## AP-3 complex subunit beta (AP3B1) in Gallus gallus

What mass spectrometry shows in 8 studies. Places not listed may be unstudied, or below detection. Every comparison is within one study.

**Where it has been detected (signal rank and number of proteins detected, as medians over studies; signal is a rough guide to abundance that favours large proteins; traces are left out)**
- bursa of Fabricius (Gallus gallus with Reticuloendotheliosis virus) | rank 230 of 5600 (1 study)
- embryonic fibroblasts | rank 470 of 2300 (1 study)
- midbrain | rank 1100 of 5800 (1 study)
- chondrogenic micromass culture | rank 1500 of 5900 (1 study)
- DT40 cells | rank 1400 of 5100 (2 studies, 1200 to 1600)
- liver | rank 2200 of 5300 (1 study)
- brain | rank 3800 of 6300 (1 study)

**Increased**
- chondrogenic micromass cultures from chicken embryonic limb bud chondroprogenitor cells | day 15 vs day 1 of chondrogenic culture | 1.9× (n=3)
- chondrogenic micromass cultures from chicken embryonic limb bud chondroprogenitor cells | day 6 vs day 1 of chondrogenic culture | 1.7× (n=3)